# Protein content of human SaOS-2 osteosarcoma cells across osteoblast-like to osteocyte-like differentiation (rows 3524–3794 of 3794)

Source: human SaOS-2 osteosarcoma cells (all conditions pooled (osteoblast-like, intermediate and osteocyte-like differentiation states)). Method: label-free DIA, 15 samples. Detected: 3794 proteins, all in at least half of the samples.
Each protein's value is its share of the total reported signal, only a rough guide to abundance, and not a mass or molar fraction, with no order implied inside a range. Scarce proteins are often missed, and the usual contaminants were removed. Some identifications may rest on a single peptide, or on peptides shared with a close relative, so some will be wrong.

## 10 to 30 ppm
symbol	description
ADPGK	ADP-dependent glucokinase
AP1G2	AP-1 complex subunit gamma-like 2
ARHGAP35	Rho GTPase-activating protein 35
ATP23	Mitochondrial inner membrane protease ATP23 homolog
ATP6V0A2	V-type proton ATPase 116 kDa subunit a 2
CAPS	Calcyphosin
CCKAR	Cholecystokinin receptor type A
CCNH	Cyclin-H
CDC27	Cell division cycle protein 27 homolog
CELSR2	Cadherin EGF LAG seven-pass G-type receptor 2
CLIC3	Chloride intracellular channel protein 3
CNOT6L	CCR4-NOT transcription complex subunit 6-like
COASY	Bifunctional coenzyme A synthase
COMMD10	COMM domain-containing protein 10
COPZ2	Coatomer subunit zeta-2
DCP2	m7GpppN-mRNA hydrolase
DDX28	Probable ATP-dependent RNA helicase DDX28
DGUOK	Deoxyguanosine kinase, mitochondrial
DNAAF5	Dynein axonemal assembly factor 5
DUS2	tRNA-dihydrouridine(20) synthase [NAD(P)+]-like
ETS1	Protein C-ets-1
F8A1	40-kDa huntingtin-associated protein
FBXW11	F-box/WD repeat-containing protein 11
FXN	Frataxin, mitochondrial
GALNT1	Polypeptide N-acetylgalactosaminyltransferase 1
HPSE	Heparanase
IFT27	Intraflagellar transport protein 27 homolog
ING5	Inhibitor of growth protein 5
INHBA	Inhibin beta A chain
IST1	IST1 homolog
ITGB4	Integrin beta-4
KBTBD6	Kelch repeat and BTB domain-containing protein 6
LACC1	Purine nucleoside phosphorylase LACC1
LMBRD1	Lysosomal cobalamin transport escort protein LMBD1
LPCAT1	Lysophosphatidylcholine acyltransferase 1
LRIF1	Ligand-dependent nuclear receptor-interacting factor 1
MAD2L1BP	MAD2L1-binding protein
METTL16	RNA N(6)-adenosine-methyltransferase METTL16
MRPL57	Large ribosomal subunit protein mL63
MSMO1	Methylsterol monooxygenase 1
NHLRC3	NHL repeat-containing protein 3
NKTR	NK-tumor recognition protein
OCRL	Inositol polyphosphate 5-phosphatase OCRL
PCMTD2	Protein-L-isoaspartate O-methyltransferase domain-containing protein 2
PHF12	PHD finger protein 12
PHF6	PHD finger protein 6
PHKA1	Phosphorylase b kinase regulatory subunit alpha, skeletal muscle isoform
PKP4	Plakophilin-4
PLEKHA2	Pleckstrin homology domain-containing family A member 2
POLR1E	DNA-directed RNA polymerase I subunit RPA49
POLR3GL	DNA-directed RNA polymerase III subunit RPC7-like
PPP1R21	Protein phosphatase 1 regulatory subunit 21
PPP4R3B	Serine/threonine-protein phosphatase 4 regulatory subunit 3B
RAB22A	Ras-related protein Rab-22A
RBM33	RNA-binding protein 33
RIOK2	Serine/threonine-protein kinase RIO2
RNASET2	Ribonuclease T2
RNF14	E3 ubiquitin-protein ligase RNF14
SDHB	Succinate dehydrogenase [ubiquinone] iron-sulfur subunit, mitochondrial
SDR39U1	Epimerase family protein SDR39U1
SELENOS	Selenoprotein S
SIN3A	Paired amphipathic helix protein Sin3a
SLC16A7	Monocarboxylate transporter 2
SMARCC2	SWI/SNF complex subunit SMARCC2
SPTB	Spectrin beta chain, erythrocytic
STAT6	Signal transducer and activator of transcription 6
STK10	Serine/threonine-protein kinase 10
STX10	Syntaxin-10
TBC1D10B	TBC1 domain family member 10B
TENM2	Teneurin-2
TFAM	Transcription factor A, mitochondrial
TMBIM1	Protein lifeguard 3
TMF1	TATA element modulatory factor
TRAPPC8	Trafficking protein particle complex subunit 8
TRMT1L	tRNA (guanine(27)-N(2))-dimethyltransferase
TSNAX	Translin-associated protein X
UBIAD1	UbiA prenyltransferase domain-containing protein 1
UEVLD	Ubiquitin-conjugating enzyme E2 variant 3
URB1	Nucleolar pre-ribosomal-associated protein 1
USF1	Upstream stimulatory factor 1
USP16	Ubiquitin carboxyl-terminal hydrolase 16
WASHC4	WASH complex subunit 4
WASHC5	WASH complex subunit 5
XIAP	E3 ubiquitin-protein ligase XIAP
YTHDC2	3'-5' RNA helicase YTHDC2
ZFTRAF1	Zinc finger TRAF-type-containing protein 1
ZKSCAN8	Zinc finger protein with KRAB and SCAN domains 8
ZNF280C	Zinc finger protein 280C
ZZEF1	Zinc finger ZZ-type and EF-hand domain-containing protein 1

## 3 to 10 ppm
symbol	description
ACSF2	Medium-chain acyl-CoA ligase ACSF2, mitochondrial
AKAP1	A-kinase anchor protein 1, mitochondrial
ANKRD13A	Ankyrin repeat domain-containing protein 13A
ANKRD28	Serine/threonine-protein phosphatase 6 regulatory ankyrin repeat subunit A
ANKRD52	Serine/threonine-protein phosphatase 6 regulatory ankyrin repeat subunit C
APTX	Aprataxin
ARHGEF16	Rho guanine nucleotide exchange factor 16
ARHGEF17	Rho guanine nucleotide exchange factor 17
ATAD2B	ATPase family AAA domain-containing protein 2B
ATRN	Attractin
B4GALT7	Beta-1,4-galactosyltransferase 7
BRCC3	Lys-63-specific deubiquitinase BRCC36
C1GALT1C1	C1GALT1-specific chaperone 1
C2orf49	Ashwin
CAMSAP1	Calmodulin-regulated spectrin-associated protein 1
CCZ1B/CCZ1	Vacuolar fusion protein CCZ1 homolog B
CEP44	Centrosomal protein of 44 kDa
CLASP1	CLIP-associating protein 1
CNOT4	CCR4-NOT transcription complex subunit 4
CNPY4	Protein canopy homolog 4
COL11A2	Collagen alpha-2(XI) chain
CPT2	Carnitine O-palmitoyltransferase 2, mitochondrial
CRACD	Capping protein-inhibiting regulator of actin dynamics
CTCF	Transcriptional repressor CTCF
CYP27A1	Sterol 26-hydroxylase, mitochondrial
DCK	Deoxycytidine kinase
DENND4C	DENN domain-containing protein 4C
DESI1	Desumoylating isopeptidase 1
DGKH	Diacylglycerol kinase eta
DNAJC1	DnaJ homolog subfamily C member 1
DPYSL2	Dihydropyrimidinase-related protein 2
DYRK1A	Dual specificity tyrosine-phosphorylation-regulated kinase 1A
E2F3	Transcription factor E2F3
EBP	3-beta-hydroxysteroid-Delta(8),Delta(7)-isomerase
EDEM1	ER degradation-enhancing alpha-mannosidase-like protein 1
EFNB1	Ephrin-B1
EPHB2	Ephrin type-B receptor 2
EXOC6B	Exocyst complex component 6B
FAM120B	Constitutive coactivator of peroxisome proliferator-activated receptor gamma
FAM20B	Glycosaminoglycan xylosylkinase
FAR1	Fatty acyl-CoA reductase 1
FOCAD	Focadhesin
FYCO1	FYVE and coiled-coil domain-containing protein 1
GDE1	Glycerophosphodiester phosphodiesterase 1
GNA12	Guanine nucleotide-binding protein subunit alpha-12
GSK3B	Glycogen synthase kinase-3 beta
HAUS5	HAUS augmin-like complex subunit 5
HIBCH	3-hydroxyisobutyryl-CoA hydrolase, mitochondrial
HM13	Signal peptide peptidase
HTT	Huntingtin
IFI27L2	Interferon alpha-inducible protein 27-like protein 2
INTS14	Integrator complex subunit 14
IQGAP3	Ras GTPase-activating-like protein IQGAP3
ITPR3	Inositol 1,4,5-trisphosphate-gated calcium channel ITPR3
ITPRID2	Protein ITPRID2
KATNA1	Katanin p60 ATPase-containing subunit A1
KIF13B	Kinesin-like protein KIF13B
L3HYPDH	Trans-3-hydroxy-L-proline dehydratase
LASP1	LIM and SH3 domain protein 1
LRP4	Low-density lipoprotein receptor-related protein 4
MACO1	Macoilin
MAN1B1	Endoplasmic reticulum mannosyl-oligosaccharide 1,2-alpha-mannosidase
MAN1C1	Mannosyl-oligosaccharide 1,2-alpha-mannosidase IC
MAP1B	Microtubule-associated protein 1B
MAPKAP1	Target of rapamycin complex 2 subunit MAPKAP1
MIGA1	Mitoguardin 1
MLST8	Target of rapamycin complex subunit LST8
MPLKIP	M-phase-specific PLK1-interacting protein
MRTFA	Myocardin-related transcription factor A
NCKAP1	Nck-associated protein 1
NDC1	Nucleoporin NDC1
NDUFAF7	Protein arginine methyltransferase NDUFAF7, mitochondrial
NDUFB7	NADH dehydrogenase [ubiquinone] 1 beta subcomplex subunit 7
NDUFC2	NADH dehydrogenase [ubiquinone] 1 subunit C2
NKIRAS1	NF-kappa-B inhibitor-interacting Ras-like protein 1
NOL8	Nucleolar protein 8
NSMCE1	Non-structural maintenance of chromosomes element 1 homolog
NUF2	Kinetochore protein Nuf2
ORC4	Origin recognition complex subunit 4
PACS1	Phosphofurin acidic cluster sorting protein 1
PAXIP1	PAX-interacting protein 1
PDK1	[Pyruvate dehydrogenase (acetyl-transferring)] kinase isozyme 1, mitochondrial
PEX1	Peroxisomal ATPase PEX1
PHKG2	Phosphorylase b kinase gamma catalytic chain, liver/testis isoform
PIBF1	Progesterone-induced-blocking factor 1
PIP5K1A	Phosphatidylinositol 4-phosphate 5-kinase type-1 alpha
POMK	Protein O-mannose kinase
PPAN	Suppressor of SWI4 1 homolog
PPP1R12A	Protein phosphatase 1 regulatory subunit 12A
PRMT9	Protein arginine N-methyltransferase 9
PSMD4	26S proteasome non-ATPase regulatory subunit 4
PXDC1	PX domain-containing protein 1
QTRT2	Queuine tRNA-ribosyltransferase accessory subunit 2
RASAL2	Ras GTPase-activating protein nGAP
RAVER2	Ribonucleoprotein PTB-binding 2
RBM26	RNA binding motif protein 26
RBM34	RNA-binding protein 34
RELCH	RAB11 binding and LisH domain, coiled-coil and HEAT repeat containing
REPIN1	DNA-binding protein REPIN1
RMI1	RecQ-mediated genome instability protein 1
RNF213	E3 ubiquitin-protein ligase RNF213
RPL10	Large ribosomal subunit protein uL16
RPP38	Ribonuclease P protein subunit p38
RRAGA	Ras-related GTP-binding protein A
RTF2	Replication termination factor 2
RUFY3	Protein RUFY3
SERPINA10	Protein Z-dependent protease inhibitor
SFT2D3	Vesicle transport protein SFT2C
SHOX2	Short stature homeobox protein 2
SLC39A1	Zinc transporter ZIP1
SLC4A2	Anion exchange protein 2
SPAG5	Sperm-associated antigen 5
SPTLC2	Serine palmitoyltransferase 2
SRCAP	Helicase SRCAP
STIM2	Stromal interaction molecule 2
STX16	Syntaxin-16
TADA3	Transcriptional adapter 3
TENT4B	Terminal nucleotidyltransferase 4B
THOC5	THO complex subunit 5
TMEM132A	Transmembrane protein 132A
TMX2	Thioredoxin-related transmembrane protein 2
TNRC6C	Trinucleotide repeat-containing gene 6C protein
TONSL	Tonsoku-like protein
TRIM33	E3 ubiquitin-protein ligase TRIM33
TRIP11	Thyroid receptor-interacting protein 11
TRMT61A	tRNA (adenine(58)-N(1))-methyltransferase catalytic subunit TRMT61A
TTC3	E3 ubiquitin-protein ligase TTC3
USP34	Ubiquitin carboxyl-terminal hydrolase 34
VARS2	Valine--tRNA ligase, mitochondrial
VCAN	Versican core protein
VPS26B	Vacuolar protein sorting-associated protein 26B
VPS51	Vacuolar protein sorting-associated protein 51 homolog
VPS8	Vacuolar protein sorting-associated protein 8 homolog
WDR6	tRNA (34-2'-O)-methyltransferase regulator WDR6
WIPF2	WAS/WASL-interacting protein family member 2
XPR1	Solute carrier family 53 member 1
YIPF3	Protein YIPF3
YY1	Transcriptional repressor protein YY1
ZMAT5	Zinc finger matrin-type protein 5
ZNF609	Zinc finger protein 609

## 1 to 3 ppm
symbol	description
CBX2	Chromobox protein homolog 2
CPEB4	Cytoplasmic polyadenylation element-binding protein 4
DNAJB9	DnaJ homolog subfamily B member 9
DNMT1	DNA (cytosine-5)-methyltransferase 1
DUSP11	RNA/RNP complex-1-interacting phosphatase
FAM185A	Protein FAM185A
FHIP2A	FHF complex subunit HOOK interacting protein 2A
FNDC3A	Fibronectin type-III domain-containing protein 3A
FRAS1	Fraser extracellular matrix complex subunit 1
GIPC1	PDZ domain-containing protein GIPC1
HEATR1	HEAT repeat-containing protein 1
INPP5K	Inositol polyphosphate 5-phosphatase K
MAGEA9	Melanoma-associated antigen 9
MTSS2	Protein MTSS 2
NACA	Nascent polypeptide-associated complex subunit alpha, muscle-specific form
NHEJ1	Non-homologous end-joining factor 1
P2RX4	P2X purinoceptor 4
PDPK1	3-phosphoinositide-dependent protein kinase 1
SAAL1	Protein SAAL1
SLC25A29	Mitochondrial basic amino acids transporter
STK39	STE20/SPS1-related proline-alanine-rich protein kinase
THUMPD3	tRNA (guanine(6)-N(2))-methyltransferase THUMP3
TMUB1	Transmembrane and ubiquitin-like domain-containing protein 1
TNS2	Tensin-2
UBXN1	UBX domain-containing protein 1

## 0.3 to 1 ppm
gene	protein name
CEMIP2	Cell surface hyaluronidase CEMIP2
FRG1	Protein FRG1
IRAK4	Interleukin-1 receptor-associated kinase 4
PDCD2	Programmed cell death protein 2
PHF20	PHD finger protein 20
THRAP3	Thyroid hormone receptor-associated protein 3

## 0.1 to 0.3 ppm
gene	protein
ATXN1	Ataxin-1
PBX1	Pre-B-cell leukemia transcription factor 1
PKN1	Serine/threonine-protein kinase N1
POLR3H	DNA-directed RNA polymerase III subunit RPC8
SP2	Transcription factor Sp2

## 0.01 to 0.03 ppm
gene	protein
PRC1	Protein regulator of cytokinesis 1
TBCEL	Tubulin-specific chaperone cofactor E-like protein

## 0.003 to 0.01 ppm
symbol	protein
NOTCH2	Neurogenic locus notch homolog protein 2
SCYL1	N-terminal kinase-like protein
TEAD3	Transcriptional enhancer factor TEF-5
TOM1L2	TOM1-like protein 2